== Protein differences between size-exclusion fractions 3 and 4 of dog cerebrospinal fluid ==

Pooled dog CSF (6 ml) was concentrated and separated by size-exclusion chromatography. Fraction 3 holds the extracellular vesicle peak, and fraction 4 elutes just after it with smaller particles such as lipoproteins. Comparing them separates vesicle cargo from material of slightly smaller size.

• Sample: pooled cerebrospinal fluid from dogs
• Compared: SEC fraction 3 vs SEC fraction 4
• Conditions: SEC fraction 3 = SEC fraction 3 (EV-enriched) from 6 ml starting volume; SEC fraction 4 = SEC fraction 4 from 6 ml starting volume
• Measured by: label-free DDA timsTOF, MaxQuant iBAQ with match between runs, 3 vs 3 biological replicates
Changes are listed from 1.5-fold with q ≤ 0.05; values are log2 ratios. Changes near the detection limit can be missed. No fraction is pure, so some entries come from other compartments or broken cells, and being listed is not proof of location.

Of 1051 proteins tested, 150 were higher and 156 lower in “SEC fraction 3” than in “SEC fraction 4”.

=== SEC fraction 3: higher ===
DPP4 (Dipeptidyl peptidase 4): +6.2, 2/2 agree; IFT122 (Intraflagellar transport protein 122 homolog): +5.1, 2/2 agree; KIFAP3 (Kinesin associated protein 3): +4.9, 3/3 agree; MARCKS (Uncharacterized protein): +4.6, 3/3 agree; SNTB1 (Syntrophin beta 1): +4.4, 2/2 agree; FAM126A (Family with sequence similarity 126 member A): +4.4, 2/2 agree; IFT172 (Intraflagellar transport 172): +4.4, 3/3 agree; IFT46 (Intraflagellar transport protein 46 homolog): +4.4, 2/2 agree; CAP1 (Adenylyl cyclase-associated protein): +4.3, 3/3 agree; LOC100688446 (Uncharacterized protein): +4.1, 2/2 agree; CAPG (Macrophage-capping protein): +4.0, 3/3 agree; GNB2 (G protein subunit beta 2): +4.0, 3/3 agree; GDI2 (Rab GDP dissociation inhibitor beta): +3.9, 3/3 agree; NEGR1 (Neuronal growth regulator 1): +3.9, 3/3 agree.
CCN3 (Cellular communication network factor 3): +3.9, 3/3 agree; TTC26 (Intraflagellar transport protein 56): +3.8, 3/3 agree; GNG12 (Guanine nucleotide-binding protein subunit gamma): +3.7, 3/3 agree; DYNLL2 (Dynein light chain): +3.7, 3/3 agree; SORD (Sorbitol dehydrogenase): +3.7, 3/3 agree; IFT80 (WD_REPEATS_REGION domain-containing protein): +3.6, 3/3 agree; EIF4A2 (RNA helicase): +3.6, 2/2 agree; ALDH1A1 (Aldehyde dehydrogenase 1 family member A1): +3.6, 2/2 agree; ENPP6 (Choline-specific glycerophosphodiester phosphodiesterase): +3.6, 3/3 agree; TLN1 (Talin 1): +3.5, 2/2 agree; ATP2B2 (Calcium-transporting ATPase): +3.5, 3/3 agree; KIF5B (Kinesin-like protein): +3.5, 2/2 agree; ALDOC (Fructose-bisphosphate aldolase): +3.5, 3/3 agree; CAB39 (Calcium binding protein 39): +3.5, 2/2 agree.
LY6H (Lymphocyte antigen 6 family member H): +3.4, 3/3 agree; TKFC (ATP-dependent dihydroxyacetone kinase): +3.4, 2/2 agree; GLUL (Glutamine synthetase): +3.4, 2/2 agree; IFT74 (Intraflagellar transport 74): +3.4, 2/2 agree; GNAI3 (G protein subunit alpha i3): +3.4, 3/3 agree; CLIC1 (Chloride intracellular channel protein): +3.4, 3/3 agree; DYNC2H1 (Cytoplasmic dynein 2 heavy chain 1): +3.4, 3/3 agree; ATP6V1G1 (V-type proton ATPase subunit G 1): +3.3, 2/2 agree; NPEPPS (Aminopeptidase): +3.3, 3/3 agree; CLIC6 (Chloride intracellular channel protein): +3.2, 3/3 agree; ALDH1A2 (Aldehyde dehydrogenase 1 family member A2): +3.2, 3/3 agree; CAPS (Calcyphosin): +3.1, 3/3 agree; BASP1 (Brain abundant membrane attached signal protein 1): +3.1, 2/2 agree; RRAS (RAS related): +3.0, 3/3 agree.
PPA1 (Inorganic diphosphatase): +3.0, 3/3 agree; SEMA7A (Semaphorin 7A): +3.0, 3/3 agree; LCA5 (Lebercilin LCA5): +3.0, 3/3 agree; SLC6A20 (Solute carrier family 6 member 20): +3.0, 3/3 agree; SLC44A2 (Solute carrier family 44 member 2): +3.0, 3/3 agree; DSP (Desmoplakin): +3.0, 3/3 agree; PFKP (6-phosphofructokinase): +3.0, 2/2 agree; ARL13B (ADP ribosylation factor like GTPase 13B): +3.0, 2/2 agree; ACE (Angiotensin-converting enzyme): +3.0, 3/3 agree; CLIC4 (Chloride intracellular channel protein): +3.0, 2/2 agree; LRG1 (Leucine rich alpha-2-glycoprotein 1): +3.0, 3/3 agree; CAB39L (Calcium binding protein 39 like): +2.9, 3/3 agree; RIDA (2-iminobutanoate/2-iminopropanoate deaminase): +2.9, 2/2 agree; CA2 (Carbonic anhydrase): +2.9, 3/3 agree.
PEPD (Peptidase D): +2.9, 3/3 agree; DPYSL2 (Dihydropyrimidinase-related protein 2): +2.9, 3/3 agree; ATP1A4 (Sodium/potassium-transporting ATPase subunit alpha): +2.9, 3/3 agree; BSG (Basigin): +2.9, 2/2 agree; LDHB (L-lactate dehydrogenase): +2.8, 3/3 agree; S100A11 (Protein S100): +2.8, 2/2 agree; NPTN (Neuroplastin): +2.8, 3/3 agree; AQP1 (Aquaporin-1): +2.8, 3/3 agree; BPNT1 (3(2), 5-bisphosphate nucleotidase 1): +2.8, 3/3 agree; GNAS (Guanine nucleotide-binding protein G(s) subunit alpha): +2.8, 3/3 agree; HSPB1 (Heat shock protein beta-1): +2.8, 3/3 agree; YWHAZ (14_3_3 domain-containing protein): +2.7, 3/3 agree; GDI1 (Rab GDP dissociation inhibitor alpha): +2.7, 3/3 agree; RLBP1 (Retinaldehyde binding protein 1): +2.7, 3/3 agree.
CA4 (Carbonic anhydrase): +2.7, 3/3 agree; SLC9A3R1 (Na(+)/H(+) exchange regulatory cofactor NHE-RF): +2.7, 3/3 agree; SELENBP1 (Selenium binding protein 1): +2.7, 3/3 agree; ATP2B3 (Calcium-transporting ATPase): +2.7, 3/3 agree; BST2 (Bone marrow stromal antigen 2 type 2): +2.7, 3/3 agree; ELL (Inositol-3-phosphate synthase 1): +2.6, 3/3 agree; CKB (Creatine kinase B-type): +2.6, 3/3 agree; ATP1A1 (Sodium/potassium-transporting ATPase subunit alpha-1): +2.5, 3/3 agree; RAB7A (Ras-related protein Rab-7a): +2.5, 3/3 agree; SLC12A2 (Solute carrier family 12 member 2): +2.5, 3/3 agree; CPNE3 (Copine 3): +2.5, 3/3 agree; UBA1 (Ubiquitin-activating enzyme E1): +2.4, 3/3 agree; ATP1B1 (Sodium/potassium-transporting ATPase subunit beta): +2.4, 3/3 agree; AHNAK (AHNAK nucleoprotein): +2.4, 3/3 agree.
NASP (Alcohol dehydrogenase): +2.3, 3/3 agree; CHODL (Chondrolectin): +2.3, 3/3 agree; PRDX1 (Peroxiredoxin-1): +2.3, 3/3 agree; LDHA (L-lactate dehydrogenase): +2.3, 3/3 agree; GNAI2 (Guanine nucleotide-binding protein G(i) subunit alpha-2): +2.3, 3/3 agree; EZR (Ezrin): +2.3, 3/3 agree; GPI (Glucose-6-phosphate isomerase): +2.3, 3/3 agree; FABP4 (Adipocyte-type fatty acid-binding protein): +2.3, 2/2 agree; SOD1 (Superoxide dismutase [Cu-Zn]): +2.3, 3/3 agree; DLA-DRA (Ig-like domain-containing protein): +2.3, 2/2 agree; LOC476315 (2-phospho-D-glycerate hydro-lyase): +2.3, 3/3 agree; AZGP1 (Alpha-2-glycoprotein 1, zinc-binding): +2.2, 3/3 agree; RAB11A (Ras-related protein Rab-11A): +2.2, 3/3 agree; PDCD6IP (Programmed cell death 6 interacting protein): +2.2, 3/3 agree.
IGFBP2 (Insulin-like growth factor-binding protein 2): +2.2, 3/3 agree; GNB4 (G protein subunit beta 4): +2.2, 3/3 agree; YWHAE (14_3_3 domain-containing protein): +2.2, 3/3 agree; ARL3 (ADP ribosylation factor like GTPase 3): +2.2, 3/3 agree; MDH1 (Malate dehydrogenase): +2.2, 3/3 agree; PRKAR2A (Protein kinase cAMP-dependent type II regulatory subunit alpha): +2.2, 3/3 agree; PGK1 (Phosphoglycerate kinase): +2.1, 3/3 agree; TUBB4B (Tubulin beta chain): +2.1, 3/3 agree; SLC6A12 (Sodium- and chloride-dependent GABA transporter 2): +2.1, 3/3 agree; ANXA2 (Annexin A2): +2.1, 3/3 agree; RAB5A (Ras-related protein Rab-5A): +2.1, 3/3 agree; RAP1B (Uncharacterized protein): +2.1, 3/3 agree; GOT1 (Aspartate aminotransferase): +2.0, 3/3 agree; GSTM3 (Glutathione S-transferase): +2.0, 3/3 agree.
APOH (Beta-2-glycoprotein 1): +2.0, 3/3 agree; PARP6 (Pyruvate kinase): +2.0, 3/3 agree; RHOG (Ras homolog family member G): +2.0, 3/3 agree; ATP6V1A (H(+)-transporting two-sector ATPase): +2.0, 3/3 agree; ANXA6 (Annexin): +2.0, 3/3 agree; LOC491817 (Uncharacterized protein): +2.0, 3/3 agree; VNN1 (Pantetheinase): +1.9, 3/3 agree; RAB1A (Ras-related protein Rab-1A): +1.9, 3/3 agree; ENO2 (2-phospho-D-glycerate hydro-lyase): +1.9, 3/3 agree; CFL1 (Cofilin, non-muscle isoform): +1.9, 3/3 agree; CHGB (Chromogranin B): +1.8, 3/3 agree; RGMA (Repulsive guidance molecule BMP co-receptor a): +1.8, 3/3 agree; VGF (VGF nerve growth factor inducible): +1.8, 3/3 agree; ANXA5 (Annexin): +1.8, 3/3 agree.
TUBA1B (Tubulin alpha chain): +1.8, 3/3 agree; HSPA8 (Heat shock protein family A (Hsp70) member 8): +1.8, 3/3 agree; TPI1 (Triosephosphate isomerase): +1.7, 3/3 agree; FABP5 (Uncharacterized protein): +1.7, 3/3 agree; HSPA1 (Heat shock 70 kDa protein 1): +1.7, 3/3 agree; PI4K2A (Phosphoglycerate mutase): +1.6, 3/3 agree; THY1 (Thy-1 antigen): +1.6, 3/3 agree; EEF2 (Eukaryotic translation elongation factor 2): +1.6, 3/3 agree; OPCML (Opioid binding protein/cell adhesion molecule like): +1.5, 3/3 agree; ITGB2 (Integrin beta): +1.5, 3/3 agree; SSPO (SCO-spondin): +1.5, 3/3 agree; HSP90AA1 (Heat shock protein 90 alpha family class A member 1): +1.5, 3/3 agree; TUBB (Tubulin beta chain): +1.4, 3/3 agree; SLC3A2 (Solute carrier family 3 member 2): +1.4, 3/3 agree.
MELTF (Melanotransferrin): +1.4, 3/3 agree; CD81 (Tetraspanin): +1.3, 3/3 agree; APBB1 (Amyloid beta precursor protein binding family B member 1): +1.3, 3/3 agree; NTM (Neurotrimin): +1.3, 3/3 agree; PRNP (Major prion protein): +1.3, 3/3 agree; YWHAQ (14-3-3 protein theta): +1.2, 3/3 agree; TF (Beta-1 metal-binding globulin): +1.2, 3/3 agree; GC (Gc-globulin): +1.2, 3/3 agree; CFP (Complement factor properdin): +1.2, 3/3 agree; A0A5F4BSL9 (Uncharacterized protein): +1.1, 3/3 agree.

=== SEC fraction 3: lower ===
FCN2 (Fibrinogen C-terminal domain-containing protein): -8.1, 2/2 agree; GFAP (Glial fibrillary acidic protein): -6.4, 2/2 agree; NOTCH1 (Neurogenic locus notch homolog protein 1): -6.2, 3/3 agree; PTPRF (Protein-tyrosine-phosphatase): -5.9, 2/2 agree; NARS1 (Asparagine--tRNA ligase): -5.9, 3/3 agree; LAMC3 (Laminin subunit gamma 3): -5.8, 3/3 agree; NOTCH2 (Uncharacterized protein): -5.3, 3/3 agree; ALPK1 (Alpha kinase 1): -5.1, 3/3 agree; FCGRT (Fc fragment of IgG receptor and transporter): -5.0, 2/2 agree; C4BPB (Complement component 4 binding protein beta): -4.9, 3/3 agree; KIAA1549: -4.9, 2/2 agree; TMED9 (GOLD domain-containing protein): -4.8, 3/3 agree; J9P9J6 (Uncharacterized protein): -4.7, 3/3 agree; PTPRZ1 (Protein-tyrosine-phosphatase): -4.4, 3/3 agree; APM1 (Adiponectin): -4.3, 3/3 agree; BCAT1 (Branched-chain-amino-acid aminotransferase): -4.3, 3/3 agree; FAT1 (FAT atypical cadherin 1): -4.2, 3/3 agree; SRGN (Serglycin): -4.0, 3/3 agree; JCHAIN (Joining chain of multimeric IgA and IgM): -3.9, 3/3 agree; FAT2 (FAT atypical cadherin 2): -3.9, 3/3 agree; PIGR (Polymeric immunoglobulin receptor): -3.7, 3/3 agree; SEZ6L (Seizure related 6 homolog like): -3.7, 3/3 agree; LOC611458 (Uncharacterized protein): -3.5, 3/3 agree; MASP1 (Mannan binding lectin serine peptidase 1): -3.5, 3/3 agree; LRP1 (LDL receptor related protein 1): -3.5, 3/3 agree; CNTN6 (Contactin 6): -3.5, 3/3 agree; C1QB (Adiponectin A): -3.4, 3/3 agree.
LTBP2 (Latent transforming growth factor beta binding protein 2): -3.4, 3/3 agree; CPB2 (Carboxypeptidase B2): -3.4, 3/3 agree; THBS2 (Thrombospondin 2): -3.4, 3/3 agree; C1S (Complement C1s): -3.3, 3/3 agree; RARRES1 (Retinoic acid receptor responder 1): -3.3, 3/3 agree; LAMB1 (Laminin subunit beta 1): -3.3, 3/3 agree; NOTCH3 (Notch receptor 3): -3.3, 3/3 agree; HMCN2 (Uncharacterized protein): -3.3, 3/3 agree; CPXM2 (Carboxypeptidase X, M14 family member 2): -3.3, 3/3 agree; GOLM1 (Golgi membrane protein 1): -3.3, 3/3 agree; CCL14 (C-C motif chemokine): -3.2, 3/3 agree; LAMA3 (Laminin subunit alpha 3): -3.2, 3/3 agree; COL12A1 (Collagen type XII alpha 1 chain): -3.2, 3/3 agree; APOM (Apolipoprotein M): -3.2, 3/3 agree; LAMA2 (Laminin subunit alpha 2): -3.1, 3/3 agree; LDLR (Low density lipoprotein receptor): -3.1, 3/3 agree; NCAN (Neurocan): -3.1, 3/3 agree; TNXB (Tenascin XB): -3.0, 3/3 agree; SBSPON (Somatomedin B and thrombospondin type 1 domain containing): -3.0, 3/3 agree; TNR (Tenascin R): -3.0, 3/3 agree; OLFML2B (Olfactomedin like 2B): -3.0, 3/3 agree; GPLD1 (Glycosyl-phosphatidylinositol-specific phospholipase D): -3.0, 3/3 agree; E2RTC1 (Ig-like domain-containing protein): -3.0, 2/2 agree; C1R (Complement subcomponent C1r): -2.9, 3/3 agree; IGKC (Immunoglobulin kappa constant): -2.9, 3/3 agree; CSPG4 (Chondroitin sulfate proteoglycan 4): -2.9, 3/3 agree; APOD (Apolipoprotein D): -2.9, 3/3 agree.
BPI (Bactericidal permeability-increasing protein): -2.8, 3/3 agree; LAMC1 (Laminin subunit gamma 1): -2.8, 3/3 agree; LAMA1 (Laminin subunit alpha 1): -2.8, 3/3 agree; HMCN1 (Hemicentin 1): -2.8, 3/3 agree; C4BPA (Complement component 4 binding protein alpha): -2.8, 3/3 agree; C1QC (Complement C1q C chain): -2.7, 3/3 agree; APOC4 (Apolipoprotein C-IV): -2.7, 3/3 agree; MATN4 (Matrilin 4): -2.6, 3/3 agree; LAMB2 (Laminin subunit beta 2): -2.6, 3/3 agree; FBN1 (Fibrillin 1): -2.6, 3/3 agree; BCHE (Carboxylic ester hydrolase): -2.6, 3/3 agree; SOD3 (Superoxide dismutase): -2.5, 3/3 agree; MRC1 (Mannose receptor C-type 1): -2.5, 3/3 agree; NID1 (Nidogen 1): -2.5, 3/3 agree; ADGRG6 (Adhesion G protein-coupled receptor G6): -2.5, 3/3 agree; EXTL2 (Exostosin like glycosyltransferase 2): -2.5, 3/3 agree; COL16A1 (Collagen type XVI alpha 1 chain): -2.5, 3/3 agree; THBS4 (Thrombospondin 4): -2.4, 3/3 agree; CSF1 (Colony stimulating factor 1): -2.4, 3/3 agree; CD5L (Apoptosis inhibitor of macrophage): -2.4, 3/3 agree; LOC102155886 (Serum amyloid A protein): -2.4, 3/3 agree; EMILIN1 (Elastin microfibril interfacer 1): -2.4, 3/3 agree; MMRN2 (Multimerin 2): -2.4, 3/3 agree; RDX (Radixin): -2.4, 3/3 agree; SEZ6 (Seizure related 6 homolog): -2.3, 3/3 agree; F5 (Coagulation factor V): -2.3, 3/3 agree; LPL (Lipoprotein lipase): -2.3, 3/3 agree.
APLP2 (Amyloid beta precursor like protein 2): -2.3, 3/3 agree; APOC1 (Apolipoprotein C-I): -2.3, 3/3 agree; TNC (Tenascin C): -2.3, 3/3 agree; VCAM1 (Vascular cell adhesion protein 1): -2.3, 3/3 agree; APOC3 (Apolipoprotein C-III): -2.3, 3/3 agree; CANT1 (Galectin-3-binding protein): -2.3, 3/3 agree; KIAA0319L (KIAA0319 like): -2.3, 3/3 agree; LAMA4 (Laminin subunit alpha 4): -2.2, 3/3 agree; COMP (Cartilage oligomeric matrix protein): -2.2, 3/3 agree; FGL1 (Fibrinogen like 1): -2.2, 3/3 agree; NPTX1 (Neuronal pentraxin 1): -2.2, 3/3 agree; ECM2 (Extracellular matrix protein 2): -2.2, 3/3 agree; SPARCL1 (SPARC-like protein 1): -2.2, 3/3 agree; CPD (Carboxypeptidase D): -2.1, 3/3 agree; SFRP1 (Secreted frizzled-related protein 1): -2.1, 3/3 agree; AGRN (Agrin): -2.1, 3/3 agree; PSAP (Prosaposin): -2.1, 3/3 agree; LOC475497 (Uncharacterized protein): -2.1, 3/3 agree; TNN (Tenascin N): -2.1, 3/3 agree; P01785 (Ig heavy chain V region MOO): -2.0, 3/3 agree; CPQ (Carboxypeptidase Q): -2.0, 3/3 agree; SLC12A4 (Solute carrier family 12 member 4): -2.0, 3/3 agree; APP (Amyloid-beta A4 protein): -2.0, 3/3 agree; GANAB (Glucosidase II alpha subunit): -1.9, 3/3 agree; PON3 (Paraoxonase): -1.9, 3/3 agree; A0A5F4DJ18 (Ig-like domain-containing protein): -1.9, 3/3 agree; PODN (Podocan): -1.9, 3/3 agree.
MAN1C1 (alpha-1,2-Mannosidase): -1.9, 3/3 agree; PRG4 (Proteoglycan 4): -1.9, 3/3 agree; CHL1 (Cell adhesion molecule L1 like): -1.9, 3/3 agree; MYOC (Myocilin): -1.9, 3/3 agree; OMG (Oligodendrocyte myelin glycoprotein): -1.8, 3/3 agree; MGAT5 (Alpha-1,6-mannosyl-glycoprotein 6-beta-N-acetylglucosaminyltransferase): -1.8, 3/3 agree; APOE (Apolipoprotein E): -1.8, 3/3 agree; ITIH5 (Inter-alpha-trypsin inhibitor heavy chain 5): -1.8, 3/3 agree; ANGPTL1 (Angiopoietin like 1): -1.7, 3/3 agree; LOC484960 (Anaphylatoxin-like domain-containing protein): -1.7, 3/3 agree; IGHM (Immunoglobulin heavy constant mu): -1.7, 3/3 agree; SEZ6L2 (Seizure related 6 homolog like 2): -1.7, 3/3 agree; PLA2G7 (Platelet-activating factor acetylhydrolase): -1.7, 3/3 agree; VTN (Vitronectin): -1.7, 3/3 agree; BTBD17 (BTB domain containing 17): -1.7, 3/3 agree; H4C7 (Histone H4): -1.6, 3/3 agree; A0A5F4DCY9 (Ig-like domain-containing protein): -1.6, 3/3 agree; XXYLT1 (Xyloside xylosyltransferase 1): -1.6, 3/3 agree; HSP90B1 (Endoplasmin): -1.6, 3/3 agree; A0A5F4C1S5 (Ig-like domain-containing protein): -1.6, 3/3 agree; PLOD1 (Procollagen-lysine 5-dioxygenase): -1.6, 3/3 agree; MFAP5 (Microfibril associated protein 5): -1.6, 3/3 agree; MATN2 (Matrilin 2): -1.5, 3/3 agree; APOA4 (Apolipoprotein A-IV): -1.5, 3/3 agree; SVEP1 (Sushi, von Willebrand factor type A, EGF and pentraxin domain containing 1): -1.5, 3/3 agree; CPE (Carboxypeptidase E): -1.5, 3/3 agree; OAF (Out at first protein homolog): -1.4, 3/3 agree.
QSOX1 (Sulfhydryl oxidase): -1.4, 3/3 agree; LTBP1 (Latent transforming growth factor beta binding protein 1): -1.4, 3/3 agree; APOA1 (Apolipoprotein A-I): -1.4, 3/3 agree; C8B (Complement component 8 subunit beta): -1.4, 3/3 agree; APOB (Apolipoprotein B): -1.4, 3/3 agree; NRCAM (Neuronal cell adhesion molecule): -1.4, 3/3 agree; SRPX (Uncharacterized protein): -1.4, 3/3 agree; EFEMP2 (EGF containing fibulin extracellular matrix protein 2): -1.3, 3/3 agree; SERPINF2 (Serpin family F member 2): -1.2, 3/3 agree; FBLN1 (Fibulin-1): -1.1, 3/3 agree; PAM (Peptidylglycine alpha-amidating monooxygenase): -1.1, 3/3 agree; C5 (Complement C5): -1.1, 3/3 agree; C8G (Complement C8 gamma chain): -1.1, 3/3 agree; LUM (Lumican): -1.1, 3/3 agree; A0A5F4CWK7 (Ig-like domain-containing protein): -1.1, 3/3 agree; LOC481722 (C4a anaphylatoxin): -1.1, 3/3 agree; PLTP (Phospholipid transfer protein): -1.0, 3/3 agree; LBP (Lipopolysaccharide-binding protein): -1.0, 3/3 agree; BGN (Biglycan): -1.0, 3/3 agree; C3 (C3-beta-c): -1.0, 3/3 agree; FN1 (Fibronectin): -1.0, 3/3 agree.

Intraflagellar transport proteins (IFT46, IFT80, IFT122, IFT172, TTC26), a kinesin and a kinesin-associated protein, and cytoskeletal regulators are higher in fraction 3. This suggests vesicles carrying ciliary material, plausibly from ependymal or choroid plexus cells. Fraction 4 is richer in immune and complement proteins such as J chain, polymeric immunoglobulin receptor, MASP1 and C4BPB, as well as GFAP and Notch receptors.